Mus musculus Ectonucleoside triphosphate diphosphohydrolase 4 (Entpd4)

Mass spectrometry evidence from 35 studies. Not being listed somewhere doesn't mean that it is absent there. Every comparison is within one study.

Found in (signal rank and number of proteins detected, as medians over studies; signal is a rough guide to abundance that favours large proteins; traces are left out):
  sperm	rank 1700 of 4200 (3 studies, 1500 to 2500)
  round spermatids	rank 3100 of 6100 (2 studies, 2800 to 3500)
  sublingual gland	rank 2500 of 3900 (1 study)
  liver	rank 4000 of 9600 (2 studies, 870 to 7200)
  kidney	rank 3800 of 7900 (3 studies, 2700 to 7000)
  spinal cord neural stem cells	rank 3100 of 5400 (1 study)
  MIN6 cells	rank 4100 of 8300 (1 study)
  testis	rank 3500 of 5500 (4 studies, 670 to 4000)
  ovary	rank 4200 of 7900 (1 study)
  colon	rank 4700 of 9400 (2 studies)
  colon epithelial cells	rank 4000 of 6800 (3 studies, 3100 to 4400)
  colon epithelium (Mus musculus with Citrobacter rodentium)	rank 4100 of 6300 (1 study)
  pancreatic islets	rank 4300 of 7000 (2 studies, 3500 to 5100)
  spermatogonia	rank 4600 of 7300 (1 study)
  intestinal epithelial cells	rank 4600 of 7300 (1 study)
  primary neurons	rank 5400 of 9200 (1 study)
  spinal cord macrophages	rank 5700 of 8400 (1 study)
  embryonic fibroblasts	rank 6000 of 8800 (1 study)
  glomeruli	rank 6300 of 9700 (1 study)
  brain	rank 7000 of 11000 (1 study)

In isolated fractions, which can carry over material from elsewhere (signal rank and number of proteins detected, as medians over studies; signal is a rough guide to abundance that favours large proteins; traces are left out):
  bone marrow, membranes	rank 2100 of 8900 (1 study)

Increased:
  germline Ucp1 knockout vs wild type [brown adipose tissue of adult mice]: 1.5-fold (n=8)
  CD3/CD28 activation for 24 h vs non-stimulated, empty vector [primary CD4+ T cells from mice transduced with an empty vector]: 1.6-fold (n=4)
  CD3/CD28 activation for 48 h vs non-stimulated, empty vector [primary CD4+ T cells from mice transduced with an empty vector]: 1.6-fold (n=4)
  wild-type C. rodentium-attached cells (6 dpi) vs uninfected [EpCAM+ colonic epithelial cells sorted from distal colon of C57BL/6 mice]: 1.5-fold (n=3)
  CRM12 C. rodentium-attached cells (6 dpi) vs uninfected [EpCAM+ colonic epithelial cells sorted from distal colon of C57BL/6 mice]: 1.5-fold (n=3)
  tirapazamine-resistant subline (kept in 5 µM tirapazamine) vs parental line [mouse MH22a hepatoma cells]: 1.6-fold (n=3)
  early diplotene vs late pachytene spermatocytes [sorted male germ cells from mouse testis]: 2-fold (n=3)

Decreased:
  rd10 (vehicle-treated) vs normal C57BL/6J [neural retina of mice at postnatal day 18]: 1.8-fold (n=4)
  zygotene vs leptotene spermatocytes [sorted male germ cells from mouse testis]: 2.4-fold (n=3)